Proteins secreted by human HEK293 cells into serum-free medium [1-258 of 1550]

Human embryonic kidney HEK293 cells were washed and kept for 18 hours in serum-free medium, and the proteins released into the medium (the secretome) were collected from the cleared medium by binding to a protein-capture resin. The proteins were digested with trypsin and treated with a phosphatase, and this portion was analysed without enrichment for modified peptides. The study set out to find proteins carrying tyrosine sulfation, a modification added in the Golgi to proteins bound for secretion or the cell surface.

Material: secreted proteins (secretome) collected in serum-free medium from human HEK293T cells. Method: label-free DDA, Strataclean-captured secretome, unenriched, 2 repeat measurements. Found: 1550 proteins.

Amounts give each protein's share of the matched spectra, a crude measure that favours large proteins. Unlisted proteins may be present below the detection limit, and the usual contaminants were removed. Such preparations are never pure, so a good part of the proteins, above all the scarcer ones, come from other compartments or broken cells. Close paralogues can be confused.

Rank	Gene name	Protein	Share (%)	Found in	Annotated in
1	NID1	Nidogen-1	1.5	2/2	secreted and extracellular space
2	CLSTN1	Calsyntenin-1	1.1	2/2	postsynaptic cell membrane and endoplasmic reticulum
3	SERPINF1	Pigment epithelium-derived factor	1	2/2	secreted and melanosome
4	EEF2	Elongation factor 2	1	2/2	cytoplasm and nucleus
5	HSPA1A/HSPA1B	Heat shock 70 kDa protein 1A	0.94	2/2	cytoplasm and nucleus
6	LAMC1	Laminin subunit gamma-1	0.92	2/2	secreted and extracellular space
7	LAMA1	Laminin subunit alpha-1	0.92	2/2	secreted and extracellular space
8	ACTB/ACTG1	Actin, cytoplasmic 1	0.88	2/2	cytoplasm and cytoskeleton
9	HSP90AB1	Heat shock protein HSP 90-beta	0.86	2/2	cytoplasm and melanosome
10	HSPA8	Heat shock cognate 71 kDa protein	0.85	2/2	cytoplasm and melanosome
11	B4GAT1	Beta-1,4-glucuronyltransferase 1	0.83	2/2	Golgi
12	LAMB1	Laminin subunit beta-1	0.82	2/2	secreted and extracellular space
13	NID2	Nidogen-2	0.8	2/2	secreted and extracellular space
14	PLTP	Phospholipid transfer protein	0.74	2/2	secreted and nucleus
15	QSOX1	Sulfhydryl oxidase 1	0.72	2/2	Golgi and secreted
16	PXDN	Peroxidasin homolog	0.69	2/2	secreted and extracellular space
17	CST3	Cystatin-C	0.64	2/2	secreted
18	FBN2	Fibrillin-2	0.61	2/2	secreted and extracellular space
19	FN1	Fibronectin	0.6	2/2	secreted and extracellular space
20	PKM	Pyruvate kinase PKM	0.59	2/2	cytoplasm and nucleus
21	COCH	Cochlin	0.59	2/2	secreted and extracellular space
22	HSP90AA1	Heat shock protein HSP 90-alpha	0.57	2/2	nucleus and cytoplasm
23	VCAN	Versican core protein	0.55	2/2	secreted and extracellular space
24	TUBA1B	Tubulin alpha-1B chain	0.54	2/2	cytoplasm and cytoskeleton
25	TUBB	Tubulin beta chain	0.54	2/2	cytoplasm and cytoskeleton
26	FBLN1	Fibulin-1	0.53	2/2	secreted and extracellular space
27	CPE	Carboxypeptidase E	0.53	2/2	cytoplasmic vesicle and secretory vesicle
28	ALDOA	Fructose-bisphosphate aldolase A	0.51	2/2	cytoplasm and myofibril
29	MAN1A1	Mannosyl-oligosaccharide 1,2-alpha-mannosidase IA	0.5	2/2	Golgi
30	ENO1	Alpha-enolase	0.5	2/2	cytoplasm and cell membrane
31	ATP6AP2	Renin receptor	0.5	2/2	endoplasmic reticulum and lysosome
32	DSG2	Desmoglein-2	0.5	2/2	cell membrane and cell junction
33	TIMP1	Metalloproteinase inhibitor 1	0.5	2/2	secreted
34	SDCBP	Syntenin-1	0.49	2/2	cell junction and focal adhesion
35	PLAT	Tissue-type plasminogen activator	0.49	2/2	secreted and extracellular space
36	EEF1A1	Elongation factor 1-alpha 1	0.46	2/2	cytoplasm and nucleus
37	HSPD1	60 kDa heat shock protein, mitochondrial	0.45	2/2	mitochondrion
38	FASN	Fatty acid synthase	0.44	2/2	cytoplasm and melanosome
39	COL6A1	Collagen alpha-1(VI) chain	0.43	2/2	secreted and extracellular space
40	SERPINE2	Glia-derived nexin	0.43	2/2	secreted and extracellular space
41	GLA	Alpha-galactosidase A	0.42	2/2	lysosome
42	PPIB	Peptidyl-prolyl cis-trans isomerase B	0.42	2/2	virion and endoplasmic reticulum
43	GAPDH	Glyceraldehyde-3-phosphate dehydrogenase	0.42	2/2	cytoplasm and cytosol
44	UBA1	Ubiquitin-like modifier-activating enzyme 1	0.41	2/2	cytoplasm and mitochondrion
45	VIM	Vimentin	0.4	2/2	cytoplasm and cytoskeleton
46	GALNT2	Polypeptide N-acetylgalactosaminyltransferase 2	0.4	2/2	Golgi and secreted
47	CLTC	Clathrin heavy chain 1	0.39	2/2	cytoplasmic vesicle membrane and membrane
48	PGK1	Phosphoglycerate kinase 1	0.39	2/2	cytoplasm and cytosol
49	HSPA5	Endoplasmic reticulum chaperone BiP	0.38	2/2	endoplasmic reticulum and melanosome
50	H4C1	Histone H4	0.38	2/2	nucleus and chromosome
51	APP	Amyloid-beta precursor protein	0.38	2/2	cell membrane and membrane
52	HSP90B1	Endoplasmin	0.38	2/2	endoplasmic reticulum and sarcoplasmic reticulum lumen
53	SLIT2	Slit homolog 2 protein	0.38	2/2	secreted
54	GANAB	Neutral alpha-glucosidase AB	0.38	2/2	endoplasmic reticulum and Golgi
55	AGRN	Agrin	0.37	2/2	secreted and extracellular space
56	PAM	Peptidyl-glycine alpha-amidating monooxygenase	0.35	2/2	cytoplasmic vesicle and secretory vesicle membrane
57	YWHAE	14-3-3 protein epsilon	0.34	2/2	nucleus and cytoplasm
58	DAG1	Dystroglycan 1	0.34	2/2	secreted and extracellular space
59	MFGE8	Lactadherin	0.34	2/2	membrane and secreted
60	IGF2R	Cation-independent mannose-6-phosphate receptor	0.34	2/2	Golgi and endosome membrane
61	HNRNPA1	Heterogeneous nuclear ribonucleoprotein A1	0.33	2/2	nucleus and cytoplasm
62	EIF4A1	Eukaryotic initiation factor 4A-I	0.33	2/2	cytoplasm and perinuclear region
63	LAMA5	Laminin subunit alpha-5	0.33	2/2	secreted and extracellular space
64	LDHA	L-lactate dehydrogenase A chain	0.32	2/2	cytoplasm
65	LAMA4	Laminin subunit alpha-4	0.32	2/2	secreted and extracellular space
66	CDH2	Cadherin-2	0.31	2/2	cell membrane and sarcolemma
67	P4HB	Protein disulfide-isomerase	0.31	2/2	endoplasmic reticulum and melanosome
68	LGALS3BP	Galectin-3-binding protein	0.31	2/2	secreted and extracellular space
69	SPARC	SPARC	0.31	2/2	secreted and extracellular space
70	INS	Insulin	0.31	1/2	secreted
71	HSPA4	Heat shock 70 kDa protein 4	0.3	2/2	cytoplasm
72	PLS3	Plastin-3	0.3	2/2	cytoplasm
73	PRCP	Lysosomal Pro-X carboxypeptidase	0.3	2/2	lysosome
74	VCP	Transitional endoplasmic reticulum ATPase	0.29	2/2	cytoplasm and cytosol
75	C3	Complement C3	0.29	2/2	secreted and cell surface
76	KPNB1	Importin subunit beta-1	0.29	2/2	cytoplasm and nucleus
77	PCOLCE2	Procollagen C-endopeptidase enhancer 2	0.28	2/2	secreted
78	GPI	Glucose-6-phosphate isomerase	0.27	2/2	cytoplasm and secreted
79	CCT4	T-complex protein 1 subunit delta	0.27	2/2	cytoplasm and melanosome
80	CCT8	T-complex protein 1 subunit theta	0.27	2/2	cytoplasm and cytoskeleton
81	LDHB	L-lactate dehydrogenase B chain	0.27	2/2	cytoplasm and mitochondrion
82	MINPP1	Multiple inositol polyphosphate phosphatase 1	0.26	2/2	endoplasmic reticulum and secreted
83	GSN	Gelsolin	0.25	2/2	cytoplasm and cytoskeleton
84	CLU	Clusterin	0.25	2/2	secreted and cytoplasm
85	NOMO1	BOS complex subunit NOMO1	0.24	2/2	endoplasmic reticulum
86	PCSK1N	ProSAAS	0.24	2/2	secreted and Golgi
87	TCP1	T-complex protein 1 subunit alpha	0.24	2/2	cytoplasm and cytosol
88	H2BC11/H2BC17/H2BC3/…	Histone H2B type 1-J	0.24	2/2	nucleus and chromosome
89	MYH9	Myosin-9	0.24	2/2	cytoplasm and cytoskeleton
90	NELL2	Protein kinase C-binding protein NELL2	0.24	2/2	secreted
91	ATP6AP1	V-type proton ATPase subunit S1	0.24	2/2	endoplasmic reticulum and cytoplasmic vesicle
92	TLN1	Talin-1	0.24	2/2	cell projection and ruffle membrane
93	CANT1	Soluble calcium-activated nucleotidase 1	0.24	2/2	endoplasmic reticulum and Golgi
94	NUCB1	Nucleobindin-1	0.23	2/2	Golgi and cytoplasm
95	XRCC6	X-ray repair cross-complementing protein 6	0.23	2/2	nucleus and chromosome
96	CFL1	Cofilin-1	0.22	2/2	nucleus and cytoplasm
97	NDNF	Protein NDNF	0.22	2/2	secreted
98	CLSTN3	Calsyntenin-3	0.22	2/2	postsynaptic cell membrane and endoplasmic reticulum
99	RPLP0	Large ribosomal subunit protein uL10	0.22	2/2	nucleus and cytoplasm
100	TIMP2	Metalloproteinase inhibitor 2	0.21	2/2	secreted
101	HNRNPA2B1	Heterogeneous nuclear ribonucleoproteins A2/B1	0.21	2/2	nucleus and nucleoplasm
102	FSTL1	Follistatin-related protein 1	0.21	2/2	secreted
103	CTSV	Cathepsin L2	0.21	2/2	lysosome
104	MDH2	Malate dehydrogenase, mitochondrial	0.21	2/2	mitochondrion
105	PDIA3	Protein disulfide-isomerase A3	0.21	2/2	endoplasmic reticulum and melanosome
106	APLP2	Amyloid beta precursor like protein 2	0.21	2/2	cell membrane and nucleus
107	SLC3A2	Amino acid transporter heavy chain SLC3A2	0.21	2/2	apical cell membrane and cell membrane
108	MAN2A1	Alpha-mannosidase 2	0.21	2/2	Golgi
109	CKB	Creatine kinase B-type	0.21	2/2	cytoplasm and cytosol
110	HNRNPH1	Heterogeneous nuclear ribonucleoprotein H	0.21	2/2	nucleus and nucleoplasm
111	ADAMTS1	A disintegrin and metalloproteinase with thrombospondin motifs 1	0.2	2/2	secreted and extracellular space
112	NME1	Nucleoside diphosphate kinase A	0.2	2/2	cytoplasm and nucleus
113	PTGFRN	Prostaglandin F2 receptor negative regulator	0.2	2/2	endoplasmic reticulum and Golgi
114	LMAN2	Vesicular integral-membrane protein VIP36	0.2	2/2	endoplasmic reticulum and Golgi
115	PARP1	Poly [ADP-ribose] polymerase 1	0.2	2/2	chromosome and nucleus
116	CCT2	T-complex protein 1 subunit beta	0.2	2/2	cytoplasm
117	STC2	Stanniocalcin-2	0.2	2/2	secreted
118	PHGDH	D-3-phosphoglycerate dehydrogenase	0.2	2/2	
119	GGH	Gamma-glutamyl hydrolase	0.2	2/2	secreted and extracellular space
120	IPO5	Importin-5	0.2	2/2	cytoplasm and nucleus
121	TPI1	Triosephosphate isomerase	0.2	2/2	cytoplasm
122	PPIA	Peptidyl-prolyl cis-trans isomerase A	0.19	2/2	cytoplasm and secreted
123	HYOU1	Hypoxia up-regulated protein 1	0.19	2/2	endoplasmic reticulum
124	TKT	Transketolase	0.19	2/2	
125	GBA1	Lysosomal acid glucosylceramidase	0.19	2/2	lysosome
126	RACK1	Small ribosomal subunit protein RACK1	0.19	2/2	cell membrane and cytoplasm
127	DDX39B	Spliceosome RNA helicase DDX39B	0.19	2/2	nucleus and cytoplasm
128	CCT6A	T-complex protein 1 subunit zeta	0.19	2/2	cytoplasm
129	B4GALT4	Beta-1,4-galactosyltransferase 4	0.19	2/2	Golgi and secreted
130	PDIA4	Protein disulfide-isomerase A4	0.18	2/2	endoplasmic reticulum and melanosome
131	GALNT7	N-acetylgalactosaminyltransferase 7	0.18	2/2	Golgi
132	PRDX1	Peroxiredoxin-1	0.18	2/2	cytoplasm and melanosome
133	ACTN4	Alpha-actinin-4	0.18	2/2	nucleus and cytoplasm
134	CSE1L	Exportin-2	0.18	2/2	cytoplasm and nucleus
135	GOLM1	Golgi membrane protein 1	0.18	2/2	Golgi
136	CD81	CD81 antigen	0.18	2/2	cell membrane and basolateral cell membrane
137	H2AC20	Histone H2A type 2-C	0.18	2/2	nucleus and chromosome
138	CAND1	Cullin-associated NEDD8-dissociated protein 1	0.18	2/2	cytoplasm and nucleus
139	PAICS	Bifunctional phosphoribosylaminoimidazole carboxylase/phosphoribosylaminoimidazole succinocarboxamide synthetase	0.18	2/2	
140	MGAT5	Alpha-1,6-mannosylglycoprotein 6-beta-N-acetylglucosaminyltransferase A	0.18	2/2	Golgi and secreted
141	GDI2	Rab GDP dissociation inhibitor beta	0.17	2/2	cytoplasm and membrane
142	HNRNPC	Heterogeneous nuclear ribonucleoproteins C1/C2	0.17	2/2	nucleus
143	SERPINI1	Neuroserpin	0.17	2/2	secreted and cytoplasmic vesicle
144	PCNA	Proliferating cell nuclear antigen	0.17	2/2	nucleus
145	HEXA	Beta-hexosaminidase subunit alpha	0.17	2/2	lysosome
146	PGAM1	Phosphoglycerate mutase 1	0.17	2/2	
147	IGFBP2	Insulin-like growth factor-binding protein 2	0.17	2/2	secreted
148	CCT7	T-complex protein 1 subunit eta	0.17	2/2	cytoplasm
149	B2M	Beta-2-microglobulin	0.17	2/2	secreted and cell surface
150	ACLY	ATP-citrate synthase	0.17	2/2	cytoplasm and cytosol
151	XRCC5	X-ray repair cross-complementing protein 5	0.17	2/2	nucleus and nucleolus
152	CCT5	T-complex protein 1 subunit epsilon	0.17	2/2	cytoplasm and cytoskeleton
153	PTPRF	Receptor-type tyrosine-protein phosphatase F	0.17	2/2	membrane
154	PTBP1	Polypyrimidine tract-binding protein 1	0.17	2/2	nucleus
155	CHST14	Carbohydrate sulfotransferase 14	0.17	2/2	Golgi
156	PRDX6	Peroxiredoxin-6	0.16	2/2	cytoplasm and lysosome
157	YWHAQ	14-3-3 protein theta	0.16	2/2	cytoplasm
158	PFN1	Profilin-1	0.16	2/2	cytoplasm and cytoskeleton
159	FREM2	FRAS1-related extracellular matrix protein 2	0.16	2/2	cell membrane
160	EFEMP1	EGF-containing fibulin-like extracellular matrix protein 1	0.16	2/2	secreted and extracellular space
161	HSPG2	Basement membrane-specific heparan sulfate proteoglycan core protein	0.16	2/2	secreted and extracellular space
162	HSPH1	Heat shock protein 105 kDa	0.16	2/2	cytoplasm
163	PCSK5	Proprotein convertase subtilisin/kexin type 5	0.16	2/2	secreted and endomembrane system
164	CTSD	Cathepsin D	0.15	2/2	lysosome and melanosome
165	XPO1	Exportin-1	0.15	2/2	cytoplasm and nucleus
166	TAGLN2	Transgelin-2	0.15	2/2	
167	B4GALT1	Beta-1,4-galactosyltransferase 1	0.15	2/2	Golgi and cell membrane
168	PLOD1	Procollagen-lysine,2-oxoglutarate 5-dioxygenase 1	0.15	2/2	rough endoplasmic reticulum membrane
169	PDIA6	Protein disulfide-isomerase A6	0.15	2/2	endoplasmic reticulum and cell membrane
170	PLOD3	Multifunctional procollagen lysine hydroxylase and glycosyltransferase LH3	0.15	2/2	rough endoplasmic reticulum and endoplasmic reticulum
171	FBN1	Fibrillin-1	0.15	2/2	secreted and extracellular space
172	YWHAZ	14-3-3 protein zeta/delta	0.15	2/2	cytoplasm and melanosome
173	RNASET2	Ribonuclease T2	0.15	2/2	secreted and lysosome
174	CANX	Calnexin	0.15	2/2	endoplasmic reticulum and mitochondrion
175	FAM3C	Protein FAM3C	0.15	2/2	secreted and cytoplasmic vesicle
176	CCT3	T-complex protein 1 subunit gamma	0.15	2/2	cytoplasm
177	RPS27A	Ubiquitin-ribosomal protein eS31 fusion protein	0.15	2/2	cytoplasm and nucleus
178	DYNC1H1	Cytoplasmic dynein 1 heavy chain 1	0.15	2/2	cytoplasm and cytoskeleton
179	NME2	Nucleoside diphosphate kinase B	0.14	2/2	cytoplasm and cell projection
180	ATIC	Bifunctional purine biosynthesis protein ATIC	0.14	2/2	cytoplasm and cytosol
181	FLNA	Filamin-A	0.14	2/2	cytoplasm and cell cortex
182	PRKDC	DNA-dependent protein kinase catalytic subunit	0.14	2/2	nucleus and nucleolus
183	LAMB2	Laminin subunit beta-2	0.14	2/2	secreted and extracellular space
184	MTHFD1	C-1-tetrahydrofolate synthase, cytoplasmic	0.14	2/2	cytoplasm
185	ARF1	ADP-ribosylation factor 1	0.14	2/2	Golgi and synapse
186	YARS1	Tyrosine--tRNA ligase, cytoplasmic	0.14	2/2	cytoplasm and nucleus
187	KPNA2	Importin subunit alpha-1	0.14	2/2	cytoplasm and nucleus
188	RAN	GTP-binding nuclear protein Ran	0.14	2/2	nucleus and cytoplasm
189	EXT2	Exostosin-2	0.14	2/2	Golgi and endoplasmic reticulum
190	PVR	Poliovirus receptor	0.14	2/2	cell membrane and secreted
191	OAF	Out at first protein homolog	0.14	2/2	
192	NCL	Nucleolin	0.14	2/2	nucleus and nucleolus
193	PRKCSH	Glucosidase 2 subunit beta	0.14	2/2	endoplasmic reticulum
194	CTSC	Dipeptidyl peptidase 1	0.13	2/2	lysosome
195	SF3B3	Splicing factor 3B subunit 3	0.13	2/2	nucleus
196	TTN	Titin	0.13	2/2	cytoplasm and nucleus
197	HSPA9	Stress-70 protein, mitochondrial	0.13	2/2	mitochondrion and nucleus
198	SMOC1	SPARC-related modular calcium-binding protein 1	0.13	2/2	secreted and extracellular space
199	PCMT1	Protein-L-isoaspartate(D-aspartate) O-methyltransferase	0.13	2/2	cytoplasm and cytosol
200	LGMN	Legumain	0.13	2/2	lysosome
201	DSC2	Desmocollin-2	0.13	2/2	cell membrane and cell junction
202	RBBP4	Histone-binding protein RBBP4	0.13	2/2	nucleus and chromosome
203	MMP2	72 kDa type IV collagenase	0.12	2/2	secreted and extracellular space
204	C4A	Complement C4-A	0.12	2/2	secreted and synapse
205	IGSF8	Immunoglobulin superfamily member 8	0.12	2/2	cell membrane
206	HSPA13	Heat shock 70 kDa protein 13	0.12	2/2	microsome and endoplasmic reticulum
207	MDH1	Malate dehydrogenase, cytoplasmic	0.12	2/2	cytoplasm and cytosol
208	GART	Trifunctional purine biosynthetic protein adenosine-3	0.12	2/2	
209	ATP5F1B	ATP synthase F(1) complex subunit beta, mitochondrial	0.12	2/2	mitochondrion
210	H3C15	Histone H3.2	0.12	2/2	nucleus and chromosome
211	C1GALT1C1	C1GALT1-specific chaperone 1	0.12	2/2	membrane
212	SRPX	Sushi repeat-containing protein SRPX	0.12	2/2	cell surface
213	EXTL2	Exostosin-like 2	0.12	2/2	endoplasmic reticulum and secreted
214	ATP1A1	Sodium/potassium-transporting ATPase subunit alpha-1	0.12	2/2	cell membrane and basolateral cell membrane
215	SLC25A6	ADP/ATP translocase 3	0.12	2/2	mitochondrion and membrane
216	NPC2	NPC intracellular cholesterol transporter 2	0.12	2/2	secreted and endoplasmic reticulum
217	PA2G4	Proliferation-associated protein 2G4	0.12	2/2	cytoplasm and nucleus
218	ANXA5	Annexin A5	0.11	2/2	
219	EXT1	Exostosin-1	0.11	2/2	Golgi and endoplasmic reticulum
220	COL4A2	Collagen alpha-2(IV) chain	0.11	2/2	secreted and extracellular space
221	HTRA1	Serine protease HTRA1	0.11	2/2	cell membrane and secreted
222	PROS1	Vitamin K-dependent protein S	0.11	2/2	secreted
223	C1QBP	Complement component 1 Q subcomponent-binding protein, mitochondrial	0.11	2/2	mitochondrion and nucleus
224	HNRNPK	Heterogeneous nuclear ribonucleoprotein K	0.11	2/2	cytoplasm and nucleus
225	PYGL	Glycogen phosphorylase, liver form	0.11	2/2	cytoplasm and cytosol
226	PRDX2	Peroxiredoxin-2	0.11	2/2	cytoplasm
227	FKBP4	Peptidyl-prolyl cis-trans isomerase FKBP4	0.11	2/2	cytoplasm and cytosol
228	SIL1	Nucleotide exchange factor SIL1	0.11	2/2	endoplasmic reticulum
229	PPP2R1A	Serine/threonine-protein phosphatase 2A 65 kDa regulatory subunit A alpha isoform	0.11	2/2	cytoplasm and nucleus
230	MBTPS1	Membrane-bound transcription factor site-1 protease	0.11	2/2	endoplasmic reticulum and Golgi
231	AHCY	Adenosylhomocysteinase	0.11	2/2	cytoplasm and melanosome
232	THBS1	Thrombospondin-1	0.11	2/2	secreted and cell surface
233	ENPP2	Autotaxin	0.11	2/2	secreted
234	C1R	Complement C1r subcomponent	0.11	2/2	secreted and cell surface
235	NPEPPS	Puromycin-sensitive aminopeptidase	0.11	2/2	cytoplasm and cytosol
236	GAL	Galanin peptides	0.11	2/2	secreted
237	SPON1	Spondin-1	0.11	2/2	secreted and extracellular space
238	EIF4A3	Eukaryotic initiation factor 4A-III	0.11	2/2	nucleus and cytoplasm
239	ILF2	Interleukin enhancer-binding factor 2	0.11	2/2	nucleus and nucleolus
240	NPTX1	Neuronal pentraxin-1	0.1	2/2	secreted and cytoplasmic vesicle
241	PPIC	Peptidyl-prolyl cis-trans isomerase C	0.1	2/2	cytoplasm
242	PTPRK	Receptor-type tyrosine-protein phosphatase kappa	0.1	2/2	cell junction and adherens junction
243	PGM1	Phosphoglucomutase-1	0.1	2/2	cytoplasm
244	ATP5F1A	ATP synthase F(1) complex subunit alpha, mitochondrial	0.1	2/2	mitochondrion and cell membrane
245	EEF1G	Elongation factor 1-gamma	0.1	2/2	
246	GM2A	Ganglioside GM2 activator	0.1	2/2	lysosome
247	B3GAT3	Galactosylgalactosylxylosylprotein 3-beta-glucuronosyltransferase 3	0.1	2/2	Golgi
248	STIP1	Stress-induced-phosphoprotein 1	0.1	2/2	cytoplasm and nucleus
249	COL18A1	Collagen alpha-1(XVIII) chain	0.1	1/2	secreted and extracellular space
250	CFI	Complement factor I	0.1	1/2	secreted and extracellular space
251	CA2	Carbonic anhydrase 2	0.1	2/2	cytoplasm and cell membrane
252	PPT1	Palmitoyl-protein thioesterase 1	0.1	2/2	lysosome and secreted
253	ANP32A	Acidic leucine-rich nuclear phosphoprotein 32 family member A	0.1	2/2	nucleus and cytoplasm
254	RPS4X	Small ribosomal subunit protein eS4, X isoform	0.099	2/2	cytoplasm and nucleus
255	SPTAN1	Spectrin alpha chain, non-erythrocytic 1	0.099	2/2	cytoplasm and cytoskeleton
256	RPLP2	Large ribosomal subunit protein P2	0.098	2/2	
257	QPCT	Glutaminyl-peptide cyclotransferase	0.098	2/2	secreted
258	GPC4	Glypican-4	0.098	2/2	cell membrane and secreted

Basement membrane components rank near the top, including nidogen-1 and -2, the laminin alpha-1, beta-1 and gamma-1 chains and peroxidasin, alongside classic secreted proteins such as pigment epithelium-derived factor, cystatin C, TIMP1 and tissue-type plasminogen activator. Abundant cytosolic proteins such as HSP70, HSP90, actin, tubulins and glycolytic enzymes are also prominent, most likely released from damaged cells or in vesicles, so the list is not purely classically secreted material. The two replicates are technical repeats of one secretome preparation, not independent cultures.